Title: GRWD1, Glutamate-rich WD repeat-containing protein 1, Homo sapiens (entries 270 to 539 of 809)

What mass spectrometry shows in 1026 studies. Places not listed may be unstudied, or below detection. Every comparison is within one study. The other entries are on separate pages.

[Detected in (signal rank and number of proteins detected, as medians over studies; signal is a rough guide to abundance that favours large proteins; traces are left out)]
• embryoid bodies [rank 2200 of 7200 (1 study)]
• liver endothelial cells [rank 2400 of 8400 (1 study)]
• lentoid bodies [rank 2500 of 8700 (1 study)]
• lung adenocarcinoma cells [rank 2300 of 7100 (2 studies, 960 to 3600)]
• giant cell tumor of bone cells [rank 2200 of 7000 (1 study)]
• brain organoids (Homo sapiens with Oropouche virus) [rank 1900 of 5200 (1 study)]
• H1688 cells [rank 1200 of 2200 (1 study)]
• medulloblastoma [rank 2400 of 7700 (2 studies, 1600 to 3100)]
• iPSC-derived neural stem cells (Homo sapiens with Zika virus) [rank 1000 of 1500 (1 study)]
• AML cells [rank 2100 of 5800 (4 studies, 1800 to 2500)]
• myotubes [rank 1900 of 4800 (1 study)]
• epidermis of skin equivalent [rank 1600 of 3700 (1 study)]
• LS1034 cells [rank 2400 of 7900 (1 study)]
• 2102Ep cells [rank 1500 of 3200 (1 study)]
• Flp-In T-REx 293 cells [rank 2500 of 8300 (1 study)]
• MKL-1 cells (Homo sapiens with Merkel cell polyomavirus) [rank 1700 of 3900 (1 study)]
• SUIT-2 cells [rank 1200 of 2100 (1 study)]
• KURAMOCHI cells [rank 1900 of 5100 (1 study)]
• liver metastasis [rank 2300 of 7000 (1 study)]
• HUVEC [rank 2200 of 6500 (5 studies, 1400 to 2700)]
• H9 embryonic stem cells [rank 1900 of 4600 (1 study)]
• enteroids [rank 2200 of 6300 (1 study)]
• SNU-387 cells [rank 2200 of 6300 (2 studies, 1400 to 3000)]
• H1792 cells [rank 1500 of 2900 (1 study)]
• Caki-2 cells [rank 1600 of 3300 (1 study)]
• fibroblasts (Homo sapiens with human cytomegalovirus) [rank 2200 of 6600 (1 study)]
• NB1 cells [rank 2500 of 8300 (2 studies, 2200 to 2900)]
• Burkitt lymphoma tumor [rank 1900 of 4900 (1 study)]
• valve interstitial cells [rank 2400 of 7600 (1 study)]
• iPSC-derived midbrain progenitor cells [rank 2300 of 6700 (1 study)]
• osteosarcoma cells [rank 2300 of 7100 (1 study)]
• Ewing sarcoma xenograft tumors (Homo sapiens with Mus musculus) [rank 2100 of 5600 (1 study)]
• PNT1A cells [rank 2000 of 5300 (1 study)]
• T47D cells [rank 1900 of 4800 (7 studies, 1500 to 3400)]
• MCF7 and T47D cells [rank 2400 of 7400 (1 study)]
• limbal epithelial stem cells [rank 1800 of 4100 (1 study)]
• BT12 cells [rank 1400 of 2400 (1 study)]
• RPE1 cells [rank 1700 of 3800 (4 studies, 860 to 2600)]
• peripheral blood AML blasts [rank 2100 of 5500 (1 study)]
• aortic endothelial cells [rank 2200 of 6100 (2 studies, 1900 to 2600)]
• tonsil [rank 2000 of 5000 (1 study)]
• glioblastoma stem cells [rank 1600 of 3400 (1 study)]
• U-87 MG cells [rank 2500 of 7900 (2 studies, 2300 to 2700)]
• WM239A cells [rank 2400 of 7200 (1 study)]
• 1411H cells [rank 1300 of 2100 (1 study)]
• ACHN cells [rank 1700 of 3400 (1 study)]
• SW1710 cells [rank 1400 of 2500 (1 study)]
• bone marrow stromal stem cells [rank 1700 of 3700 (1 study)]
• OMM2.3 cells [rank 1600 of 3300 (1 study)]
• Huh7 cells (Homo sapiens with SARS coronavirus) [rank 2300 of 6500 (1 study)]
• NBL-S cells [rank 1800 of 3900 (1 study)]
• trophoblast stem cells [rank 2100 of 5200 (2 studies, 1700 to 2400)]
• HT-1080 cells [rank 2000 of 5000 (5 studies, 1000 to 2500)]
• pancreatic stellate cells [rank 1900 of 4200 (1 study)]
• organotypic epidermis [rank 2400 of 6700 (1 study)]
• intrahepatic cholangiocarcinoma cell lines [rank 1500 of 2700 (1 study)]
• VM-Cub-1 cells [rank 1400 of 2400 (1 study)]
• JHOC-5 cells [rank 2400 of 6900 (2 studies, 2200 to 2600)]
• SCaBER cells [rank 2100 of 5400 (1 study)]
• Ishikawa cells [rank 2100 of 5400 (2 studies, 1400 to 2900)]
• peripheral blood leukemia cells [rank 2200 of 5600 (3 studies, 2100 to 2300)]
• neural progenitor cells [rank 2500 of 7300 (3 studies, 1700 to 3600)]
• iPSC-derived cardiac cells [rank 2400 of 6800 (1 study)]
• BT-474 cells [rank 2200 of 5800 (4 studies, 1700 to 3400)]
• glioma stem cells [rank 2500 of 7000 (3 studies, 1900 to 2700)]
• patient-derived tumoroids [rank 2400 of 6600 (1 study)]
• BT-549 cells [rank 2300 of 5900 (4 studies, 1300 to 4100)]
• DKFZ-BT40 cells [rank 2200 of 5600 (1 study)]
• RCC4 cells [rank 2400 of 6300 (1 study)]
• HMy2.C1R cells [rank 2600 of 7700 (1 study)]
• hTERT RPE-1 cells [rank 2500 of 7100 (3 studies, 2400 to 2500)]
• UPMM3 cells [rank 1700 of 3200 (1 study)]
• H1944 cells [rank 1500 of 2700 (1 study)]
• pericytes (Homo sapiens with Human immunodeficiency virus 1 with Severe acute respiratory syndrome coronavirus 2) [rank 2400 of 6500 (1 study)]
• LN-18 cells [rank 1400 of 2300 (1 study)]
• COR-L24 cells [rank 2800 of 8500 (1 study)]
• CHLA-266 cells [rank 1600 of 2700 (1 study)]
• WM-266-4 cells [rank 1500 of 2500 (1 study)]
• SW480 and SW620 cells [rank 1800 of 3700 (1 study)]
• GAMG cells [rank 2500 of 7000 (2 studies, 2300 to 2700)]
• pericytes (Homo sapiens with Severe acute respiratory syndrome coronavirus 2) [rank 2400 of 6500 (1 study)]
• blood outgrowth endothelial cells [rank 2800 of 8300 (1 study)]
• internal thoracic artery endothelial cells [rank 1700 of 3000 (1 study)]
• SK-N-BE(2) cells (Homo sapiens with Human alphaherpesvirus 3) [rank 2300 of 5600 (1 study)]
• HMEC-1 cells [rank 1800 of 3300 (1 study)]
• mesenchymal stem cells [rank 2500 of 6800 (3 studies, 1900 to 4200)]
• cholangiocytes [rank 2600 of 7500 (1 study)]
• RH36 cells [rank 2000 of 4300 (1 study)]
• iPSC-derived astrocytes (Homo sapiens with JC polyomavirus) [rank 2700 of 7600 (1 study)]
• neuroblastoma cells [rank 1900 of 3800 (1 study)]
• NUGC cells [rank 1500 of 2200 (1 study)]
• BxPC-3 cells [rank 1800 of 3400 (2 studies)]
• melanoma [rank 2600 of 7300 (3 studies, 2300 to 3500)]
• SK-MEL-239 cells [rank 2100 of 4700 (1 study)]
• RMG-1 cells [rank 1600 of 2500 (1 study)]
• cardiac organoids [rank 2200 of 5000 (2 studies, 1100 to 3200)]
• UPMM2 cells [rank 1700 of 3000 (1 study)]
• prostate tumor orthograft (Homo sapiens with Mus musculus) [rank 1700 of 3000 (1 study)]
• THP-1 macrophages [rank 2300 of 5500 (5 studies, 1900 to 3200)]
• BT-20 cells [rank 2400 of 6000 (2 studies, 2000 to 2900)]
• 786-O cells [rank 1400 of 2200 (1 study)]
• low-grade serous ovarian carcinoma cell lines [rank 2300 of 5500 (1 study)]
• EA.hy926 cells [rank 2800 of 7900 (2 studies, 1600 to 4000)]
• HaCaT cells (Homo sapiens with Human alphaherpesvirus 1) [rank 2400 of 5800 (1 study)]
• stem cell-derived cerebral organoids [rank 2300 of 5600 (1 study)]
• WaGa cells (Homo sapiens with Merkel cell polyomavirus) [rank 2000 of 4200 (1 study)]
• iPSC-derived myoblasts [rank 2400 of 5700 (1 study)]
• transplanted colon organoids [rank 2200 of 4700 (1 study)]
• activated CD4+ T cells [rank 1900 of 3400 (1 study)]
• dermal fibroblasts [rank 2600 of 6400 (3 studies, 2000 to 3400)]
• dermal microvascular endothelial cells [rank 2600 of 6700 (2 studies, 1600 to 3600)]
• endothelial cells [rank 2100 of 4300 (1 study)]
• glioblastoma primary cells [rank 1800 of 3200 (1 study)]
• intestinal epithelial cell monolayers [rank 2400 of 5500 (1 study)]
• H460 cells [rank 2200 of 4800 (2 studies, 2000 to 2400)]
• JeKo-1 cells [rank 2400 of 5500 (1 study)]
• NALM-6 cells [rank 2900 of 8100 (1 study)]
• JSQ-3 cells [rank 1800 of 3300 (1 study)]
• RPTEC/TERT1 cells [rank 1900 of 3300 (2 studies)]
• ES-2 cells [rank 2200 of 4800 (1 study)]
• HPDE cells [rank 1600 of 2500 (1 study)]
• urothelial tumor cells [rank 2000 of 3700 (1 study)]
• pancreatic duct-like organoids [rank 2300 of 5200 (2 studies, 2000 to 2700)]
• iPSC-derived cardiomyocytes [rank 2600 of 6400 (4 studies, 1100 to 3700)]
• colorectal cancer organoids [rank 2600 of 6200 (3 studies, 2000 to 3300)]
• SEM cells [rank 2900 of 8100 (1 study)]
• pluripotent stem cell-derived neurons [rank 2100 of 4100 (1 study)]
• retinal pigment epithelium [rank 2800 of 7100 (1 study)]
• OVCAR-8 cells [rank 2600 of 6000 (3 studies, 1300 to 2600)]
• H226 cells [rank 1800 of 3100 (1 study)]
• HFFF-TERT fibroblasts (Homo sapiens with human cytomegalovirus) [rank 2500 of 5800 (1 study)]
• diffuse intrinsic pontine glioma cells [rank 1900 of 3300 (1 study)]
• bone marrow mesenchymal progenitor cells [rank 1900 of 3500 (1 study)]
• OV81.2 cells [rank 2800 of 7200 (1 study)]
• 451Lu cells [rank 2100 of 4000 (1 study)]
• OVSAHO cells [rank 2300 of 5000 (1 study)]
• CuFi-5 cells [rank 2000 of 3700 (1 study)]
• OVCAR-3 cells [rank 3100 of 8700 (2 studies, 2200 to 4100)]
• CHME3 cells [rank 2100 of 3800 (1 study)]
• induced neurons [rank 2900 of 7600 (3 studies, 2800 to 4400)]
• iPSC-derived neurons [rank 2800 of 6800 (6 studies, 640 to 4600)]
• urothelial tumoroids [rank 2100 of 3800 (1 study)]
• GP2d cells [rank 2600 of 6200 (1 study)]
• IGROV1 cells [rank 2400 of 5200 (1 study)]
• NCI-H660 cells [rank 3300 of 9500 (1 study)]
• SK-N-SH cells (Homo sapiens with West Nile virus) [rank 1900 of 3200 (1 study)]
• KM12L4a cells [rank 2500 of 5600 (1 study)]
• dental pulp stem cells [rank 2200 of 4400 (1 study)]
• PeTa cells [rank 2100 of 3700 (1 study)]
• SCC13 cells [rank 2200 of 4400 (1 study)]
• kidney tubular epithelial cells [rank 3300 of 9200 (1 study)]
• VCaP cells [rank 2700 of 6300 (2 studies, 2600 to 2800)]
• TT cells [rank 3100 of 8100 (1 study)]
• HLE-B3 cells [rank 2300 of 4600 (1 study)]
• astrocytes (Homo sapiens with Severe acute respiratory syndrome coronavirus 2) [rank 2600 of 5600 (1 study)]
• colorectal tumor [rank 2700 of 6100 (3 studies, 2600 to 3100)]
• HCC1937 cells [rank 2200 of 4100 (1 study)]
• HGEK-16 gingival keratinocytes (Homo sapiens with Aggregatibacter aphrophilus with Aggregatibacter actinomycetemcomitans) [rank 2000 of 3300 (1 study)]
• naive T cells [rank 2500 of 5400 (1 study)]
• ARPE-19 cells [rank 2800 of 6600 (2 studies, 2600 to 3000)]
• medulloblastoma tumor [rank 3100 of 8300 (1 study)]
• THP-1 cells (Homo sapiens with Semliki Forest virus) [rank 2400 of 4900 (1 study)]
• H1975 cells [rank 1900 of 3000 (1 study)]
• regulatory T cells [rank 1900 of 3100 (1 study)]
• skin [rank 2400 of 4700 (3 studies, 2200 to 3200)]
• astrocytes (Homo sapiens with Human immunodeficiency virus 1 with Severe acute respiratory syndrome coronavirus 2) [rank 2600 of 5600 (1 study)]
• SK-N-SH cells (Homo sapiens with Japanese encephalitis virus) [rank 2000 of 3200 (1 study)]
• SK-N-BE(2) cells [rank 2800 of 6600 (2 studies, 2400 to 3200)]
• skin fibroblasts [rank 2300 of 4500 (6 studies, 1200 to 3000)]
• OV231 cells [rank 2900 of 7200 (1 study)]
• iPSC-derived neuronal cells [rank 3100 of 7600 (1 study)]
• epidermis [rank 1800 of 2600 (1 study)]
• HSMM-C3 cells [rank 2200 of 4100 (1 study)]
• A1847 cells [rank 2300 of 4400 (1 study)]
• pericytes [rank 2800 of 6500 (1 study)]
• thymus [rank 1900 of 3100 (1 study)]
• colorectal adenoma [rank 2800 of 6300 (2 studies, 2400 to 3100)]
• QBI-293 cells [rank 2900 of 7000 (1 study)]
• C-28/I2 cells [rank 2200 of 3800 (1 study)]
• fibroblasts [rank 2900 of 6800 (5 studies, 2300 to 3400)]
• bronchial epithelial cells [rank 2600 of 5500 (1 study)]
• Tig120 fibroblasts [rank 2100 of 3500 (1 study)]
• HGEK-16 gingival keratinocytes (Homo sapiens with Aggregatibacter aphrophilus) [rank 2100 of 3300 (1 study)]
• KGN cells [rank 2300 of 4100 (3 studies, 1700 to 2800)]
• LNCaP cells [rank 2800 of 6300 (5 studies, 1800 to 3100)]
• Hep3B2.1-7 cells [rank 2900 of 6600 (1 study)]
• bronchial epithelial cells (Homo sapiens with Severe acute respiratory syndrome-related coronavirus) [rank 2600 of 5400 (1 study)]
• ERα-CALUX cells [rank 2500 of 4700 (1 study)]
• hCMEC/D3 cells [rank 2700 of 5500 (2 studies, 1900 to 3400)]
• NLF cells [rank 2200 of 3600 (1 study)]
• oral squamous cell carcinoma [rank 2400 of 4600 (1 study)]
• CD8+ CAR-T cells [rank 2900 of 6400 (1 study)]
• bone marrow mesenchymal stem cells [rank 2700 of 5500 (2 studies)]
• monocyte-derived mature dendritic cells (Homo sapiens with Human alphaherpesvirus 2) [rank 2200 of 3800 (1 study)]
• foreskin fibroblasts [rank 2600 of 5100 (2 studies, 2000 to 3200)]
• DKFZ-BT66 cells [rank 2800 of 5700 (1 study)]
• HGEK-16 gingival keratinocytes (Homo sapiens with Aggregatibacter actinomycetemcomitans) [rank 2100 of 3300 (1 study)]
• SQ20B cells [rank 2100 of 3200 (1 study)]
• iPSC-derived podocytes [rank 2100 of 3400 (1 study)]
• VL-17A cells [rank 2900 of 6100 (1 study)]
• chronic lymphocytic leukemia cells [rank 2300 of 3800 (3 studies, 2100 to 2500)]
• BT40 cells [rank 2500 of 4600 (1 study)]
• OE19 cells [rank 2100 of 3200 (1 study)]
• cerebral organoids [rank 2900 of 6100 (7 studies, 970 to 4200)]
• CD4+CCR6+ T cells [rank 2600 of 5000 (1 study)]
• NCI-H838 cells [rank 2100 of 3100 (1 study)]
• induced regulatory T cells [rank 2200 of 3500 (1 study)]
• breast tumor [rank 2400 of 4100 (5 studies, 2000 to 4200)]
• iPSC-derived retinal pigment epithelium [rank 3200 of 7600 (1 study)]
• acute myeloid leukemia cells [rank 2500 of 4300 (1 study)]
• bronchial epithelial cells (Homo sapiens with Severe acute respiratory syndrome coronavirus 2) [rank 2700 of 5400 (1 study)]
• iPSC-derived cardioids [rank 2500 of 4600 (1 study)]
• mesangial cells [rank 3100 of 6800 (1 study)]
• Capan-2 cells [rank 2600 of 4900 (1 study)]
• HFFF2 cells (Homo sapiens with Human betaherpesvirus 5) [rank 3100 of 6800 (1 study)]
• HGEK-16 gingival keratinocytes [rank 2100 of 3100 (1 study)]
• iPSC-derived astrocytes [rank 3100 of 6800 (4 studies, 2700 to 4100)]
• patient-derived glioblastoma cells [rank 2400 of 4100 (1 study)]
• granulosa cells [rank 2700 of 5200 (2 studies)]
• MFM223 and MDA-MB-231 cells [rank 3200 of 6900 (1 study)]
• BeWo b30 cells [rank 2400 of 4000 (1 study)]
• cortical organoids [rank 3000 of 6100 (1 study)]
• HK-2 cells [rank 2600 of 4600 (2 studies, 2100 to 3100)]
• memory T cells [rank 2800 of 5500 (1 study)]
• HPAF-II cells [rank 2700 of 4900 (1 study)]
• AML blasts [rank 2900 of 5800 (2 studies, 2800 to 3000)]
• fibroblasts (Homo sapiens with Murine respirovirus) [rank 3300 of 7300 (1 study)]
• telencephalic organoids [rank 3000 of 5900 (1 study)]
• lung microvascular endothelial cells [rank 2600 of 4600 (1 study)]
• breast [rank 3100 of 6600 (2 studies, 3100 to 3200)]
• SKOV3-IP1 cells [rank 3100 of 6300 (1 study)]
• THP-1 macrophages (Homo sapiens with Vaccinia virus) [rank 3300 of 7200 (1 study)]
• dermal lymphatic endothelial cells [rank 2700 of 4600 (1 study)]
• SK-N-SH cells [rank 2300 of 3300 (1 study)]
• lung tumor [rank 3200 of 6600 (3 studies, 2900 to 4500)]
• synovial fibroblasts [rank 3100 of 6000 (1 study)]
• CD34+ hematopoietic stem/progenitor cells [rank 3300 of 7000 (1 study)]
• NIH:OVCAR-3 cells [rank 2800 of 4900 (1 study)]
• skin organoid epidermis [rank 3300 of 7100 (1 study)]
• iPSC-derived midbrain dopaminergic neurons [rank 3300 of 6800 (2 studies, 3200 to 3400)]
• iPSC-derived microglia [rank 3300 of 6700 (2 studies, 2900 to 3700)]
• kidney organoids [rank 2400 of 3500 (1 study)]
• H4 neuroglioma cells [rank 2400 of 3500 (1 study)]
• K029A cells [rank 3300 of 6600 (1 study)]
• luminal progenitor cells [rank 3100 of 5800 (1 study)]
• iPSC-derived neural cells [rank 3700 of 8300 (1 study)]
• monocyte-derived macrophages [rank 3200 of 6300 (2 studies, 3000 to 3400)]
• aortic smooth muscle cells [rank 2900 of 5300 (1 study)]
• astrocytes [rank 2600 of 4000 (3 studies, 1400 to 2900)]
• pancreas [rank 3000 of 5400 (2 studies, 2100 to 3900)]
• stem cell-derived islets [rank 2800 of 4700 (1 study)]
• PEO1 cells [rank 3200 of 6300 (1 study)]
• lung [rank 3800 of 8800 (3 studies, 3000 to 4100)]
• proximal tubular epithelial cells [rank 3300 of 6400 (1 study)]
• HFFF-TERT fibroblasts (Homo sapiens with Vaccinia virus) [rank 3400 of 6900 (2 studies, 2900 to 3900)]
• synovial membrane [rank 3400 of 7000 (1 study)]
• metastatic pancreatic ductal adenocarcinoma tumor [rank 3500 of 7000 (1 study)]
• ChiPS4 cells [rank 2600 of 3900 (1 study)]
• pancreatic tumor [rank 3800 of 8200 (2 studies, 3700 to 3800)]
• HFFF-TERT fibroblasts [rank 3400 of 6900 (2 studies, 3000 to 3900)]
• prostate cancer organoids [rank 3500 of 7100 (1 study)]
• ovarian clear cell carcinoma cells [rank 3300 of 6100 (1 study)]
• OKF6/TERT1 cells [rank 2700 of 4100 (1 study)]
• CD4+ CAR-T cells [rank 3000 of 5100 (1 study)]
• HFF-1 cells [rank 3600 of 7200 (2 studies, 3300 to 3800)]
• umbilical vein endothelial cells [rank 3200 of 5900 (3 studies, 2300 to 3600)]
• osteoblasts [rank 3500 of 7100 (1 study)]
• bone marrow mesenchymal stromal cells [rank 2900 of 4800 (2 studies, 2500 to 3400)]
• peripheral blood mononuclear cells [rank 3300 of 6100 (4 studies, 1300 to 4300)]
• MDA-MB-231-LM2 cells [rank 3200 of 5600 (1 study)]